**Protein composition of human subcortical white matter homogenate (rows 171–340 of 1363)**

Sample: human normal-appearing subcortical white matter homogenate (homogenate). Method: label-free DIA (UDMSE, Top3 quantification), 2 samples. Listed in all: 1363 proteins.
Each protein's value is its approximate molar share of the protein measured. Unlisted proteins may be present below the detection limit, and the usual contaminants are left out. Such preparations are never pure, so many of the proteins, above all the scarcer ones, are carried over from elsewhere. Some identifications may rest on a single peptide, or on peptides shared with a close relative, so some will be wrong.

rank	gene	description	share (ppm)
171	ACTC1	Actin, alpha cardiac muscle 1	1400
172	CRYM	Ketimine reductase mu-crystallin	1400
173	DPYSL3	Dihydropyrimidinase-related protein 3	1400
174	HSP90AB1	Heat shock protein HSP 90-beta	1300
175	RTN4	Reticulon-4	1300
176	EPB41L3	Band 4.1-like protein 3	1300
177	FBXO2	F-box only protein 2	1300
178	FTH1	Ferritin heavy chain	1300
179	RAP1A	Ras-related protein Rap-1A	1300
180	ATP6V1B2	V-type proton ATPase subunit B, brain isoform	1300
181	AQP4	Aquaporin-4	1300
182	SEPTIN4	Septin-4	1300
183	APOD	Apolipoprotein D	1300
184	AK1	Adenylate kinase isoenzyme 1	1300
185	GDI2	Rab GDP dissociation inhibitor beta	1300
186	LANCL1	Glutathione S-transferase LANCL1	1300
187	EEF1A1P5	Putative elongation factor 1-alpha-like 3	1300
188	CANX	Calnexin	1300
189	ATP1A2	Sodium/potassium-transporting ATPase subunit alpha-2	1200
190	HEPACAM	Hepatic and glial cell adhesion molecule	1200
191	H1-4	Histone H1.4	1200
192	DYNLL1	Dynein light chain 1, cytoplasmic	1200
193	BCAS1	Breast carcinoma-amplified sequence 1	1200
194	RALA	Ras-related protein Ral-A	1200
195	MYADM	Myeloid-associated differentiation marker	1200
196	CALR	Calreticulin	1200
197	TNR	Tenascin-R	1200
198	CDC42	Cell division control protein 42 homolog	1100
199	DYNC1H1	Cytoplasmic dynein 1 heavy chain 1	1100
200	GOT2	Aspartate aminotransferase, mitochondrial	1100
201	TTC7B	Tetratricopeptide repeat protein 7B	1100
202	DYNLL2	Dynein light chain 2, cytoplasmic	1100
203	ATP6V1A	V-type proton ATPase catalytic subunit A	1100
204	HNRNPA2B1	Heterogeneous nuclear ribonucleoproteins A2/B1	1100
205	MAP1LC3A	Microtubule-associated protein 1 light chain 3 alpha	1100
206	MAPT	Microtubule-associated protein tau	1100
207	VDAC2	Non-selective voltage-gated ion channel VDAC2	1100
208	MYH10	Myosin-10	1100
209	ARHGDIA	Rho GDP-dissociation inhibitor 1	1100
210	NME2	Nucleoside diphosphate kinase B	1100
211	PIP4K2A	Phosphatidylinositol 5-phosphate 4-kinase type-2 alpha	1100
212	AKR1B1	Aldo-keto reductase family 1 member B1	1100
213	SLC44A1	Choline transporter-like protein 1	1100
214	GLIPR2	Golgi-associated plant pathogenesis-related protein 1	1100
215	ZFYVE26	Zinc finger FYVE domain-containing protein 26	1100
216	ESD	S-formylglutathione hydrolase	1100
217	OMG	Oligodendrocyte-myelin glycoprotein	1100
218	LIPE	Hormone-sensitive lipase	1100
219	NDRG2	Protein NDRG2	1100
220	CNTN1	Contactin-1	1100
221	GNAI1	Guanine nucleotide-binding protein G(i) subunit alpha-1	1100
222	HP	Haptoglobin	1000
223	PFN2	Profilin-2	1000
224	FAM186A	Protein FAM186A	1000
225	CFL2	Cofilin-2	1000
226	ALDH7A1	Alpha-aminoadipic semialdehyde dehydrogenase	1000
227	DNM1	Dynamin-1	1000
228	AMPH	Amphiphysin	1000
229	RNH1	Ribonuclease inhibitor	1000
230	ERMN	Ermin	1000
231	BCAN	Brevican core protein	990
232	HSPB1	Heat shock protein beta-1	990
233	CRMP1	Dihydropyrimidinase-related protein 1	990
234	H1-2	Histone H1.2	970
235	GNG5	Guanine nucleotide-binding protein G(I)/G(S)/G(O) subunit gamma-5	970
236	IGSF8	Immunoglobulin superfamily member 8	960
237	PCMT1	Protein-L-isoaspartate(D-aspartate) O-methyltransferase	960
238	NDRG1	Protein NDRG1	950
239	SLC25A31	ADP/ATP translocase 4	950
240	ALDH9A1	4-trimethylaminobutyraldehyde dehydrogenase	950
241	PPP2R1A	Serine/threonine-protein phosphatase 2A 65 kDa regulatory subunit A alpha isoform	940
242	ARF4	ADP-ribosylation factor 4	940
243	CLIC4	Chloride intracellular channel protein 4	940
244	H2AX	Histone H2AX	930
245	H2BC26	Histone H2B type 3-B	930
246	GNAQ	Guanine nucleotide-binding protein G(q) subunit alpha	920
247	MAPK15	Mitogen-activated protein kinase 15	920
248	GPM6A	Neuronal membrane glycoprotein M6-a	910
249	ALDH6A1	Methylmalonate-semialdehyde/malonate-semialdehyde dehydrogenase [acylating], mitochondrial	910
250	RHOG	Rho-related GTP-binding protein RhoG	900
251	NFASC	Neurofascin	900
252	PRDX3	Thioredoxin-dependent peroxide reductase, mitochondrial	900
253	ACTR1A	Alpha-centractin	890
254	SLC25A3	Solute carrier family 25 member 3	890
255	RAN	GTP-binding nuclear protein Ran	890
256	SRI	Sorcin	890
257	CD44	CD44 antigen	880
258	CAP1	Adenylyl cyclase-associated protein 1	870
259	DTNA	Dystrobrevin alpha	870
260	ACOT7	Cytosolic acyl coenzyme A thioester hydrolase	870
261	GJA1	Gap junction alpha-1 protein	860
262	POTEKP	Putative beta-actin-like protein 3	850
263	DNM2	Dynamin-2	850
264	RTN3	Reticulon-3	850
265	STX1B	Syntaxin-1B	840
266	MAP1A	Microtubule-associated protein 1A	840
267	ST13	Hsc70-interacting protein	840
268	CNTLN	Centlein	830
269	PTPRZ1	Receptor-type tyrosine-protein phosphatase zeta	820
270	EZR	Ezrin	820
271	UBA1	Ubiquitin-like modifier-activating enzyme 1	810
272	MAPK1	Mitogen-activated protein kinase 1	810
273	VAT1	Synaptic vesicle membrane protein VAT-1 homolog	810
274	GDA	Guanine deaminase	800
275	CERK	Ceramide kinase	800
276	PRDX5	Peroxiredoxin-5, mitochondrial	790
277	ANXA2	Annexin A2	790
278	GRHPR	Glyoxylate reductase/hydroxypyruvate reductase	790
279	PGD	6-phosphogluconate dehydrogenase, decarboxylating	790
280	LMNA	Prelamin-A/C	790
281	VCP	Transitional endoplasmic reticulum ATPase	780
282	HINT1	Adenosine 5'-monophosphoramidase HINT1	780
283	GLO1	Lactoylglutathione lyase	770
284	CNRIP1	CB1 cannabinoid receptor-interacting protein 1	770
285	ZNF469	Zinc finger protein 469	770
286	ALDH2	Aldehyde dehydrogenase, mitochondrial	770
287	PFKL	ATP-dependent 6-phosphofructokinase, liver type	770
288	ENDOD1	Endonuclease domain-containing 1 protein	770
289	GNG12	Guanine nucleotide-binding protein G(I)/G(S)/G(O) subunit gamma-12	760
290	TMEM198	Transmembrane protein 198	760
291	MAOB	Amine oxidase [flavin-containing] B	750
292	CGN	Cingulin	730
293	TRIM2	Tripartite motif-containing protein 2	730
294	NCALD	Neurocalcin-delta	720
295	CDK17	Cyclin-dependent kinase 17	710
296	CKMT1A	Creatine kinase U-type, mitochondrial	710
297	TSPAN8	Tetraspanin-8	710
298	RAB7A	Ras-related protein Rab-7a	700
299	MTHFD2L	Bifunctional methylenetetrahydrofolate dehydrogenase/cyclohydrolase 2, mitochondrial	700
300	RDX	Radixin	690
301	NME1	Nucleoside diphosphate kinase A	690
302	GSTO1	Glutathione S-transferase omega-1	680
303	SORT1	Sortilin	680
304	PPP1R14A	Protein phosphatase 1 regulatory subunit 14A	680
305	PDXK	Pyridoxal kinase	680
306	OPALIN	Opalin	680
307	ACTN4	Alpha-actinin-4	670
308	CS	Citrate synthase, mitochondrial	670
309	GLTP	Glycolipid transfer protein	670
310	COTL1	Coactosin-like protein	670
311	YWHAH	14-3-3 protein eta	660
312	UQCRC2	Cytochrome b-c1 complex subunit 2, mitochondrial	660
313	CADM4	Cell adhesion molecule 4	660
314	ATP6V1E1	V-type proton ATPase subunit E 1	660
315	SOD2	Superoxide dismutase [Mn], mitochondrial	660
316	SVIP	Small VCP/p97-interacting protein	660
317	PFKP	ATP-dependent 6-phosphofructokinase, platelet type	650
318	MT-CO2	Cytochrome c oxidase subunit 2	650
319	PLEKHB1	Pleckstrin homology domain-containing family B member 1	650
320	PFKM	ATP-dependent 6-phosphofructokinase, muscle type	640
321	ADD1	Alpha-adducin	640
322	RAB39A	Ras-related protein Rab-39A	640
323	CYRIB	CYFIP-related Rac1 interactor B	640
324	ADH5	Alcohol dehydrogenase class-3	640
325	DCTN1	Dynactin subunit 1	640
326	G6PD	Glucose-6-phosphate 1-dehydrogenase	640
327	DNAH17	Dynein axonemal heavy chain 17	640
328	DSTN	Destrin	630
329	CD59	CD59 glycoprotein	630
330	ANK2	Ankyrin-2	630
331	PTGES3	Prostaglandin E synthase 3	630
332	SLC1A3	Excitatory amino acid transporter 1	630
333	PGM1	Phosphoglucomutase-1	620
334	ANLN	Anillin	620
335	NPEPPS	Puromycin-sensitive aminopeptidase	620
336	SIRPA	Tyrosine-protein phosphatase non-receptor type substrate 1	620
337	CEND1	Cell cycle exit and neuronal differentiation protein 1	610
338	CDK4	Cyclin-dependent kinase 4	610
339	HSPA9	Stress-70 protein, mitochondrial	610
340	DCTN2	Dynactin subunit 2	610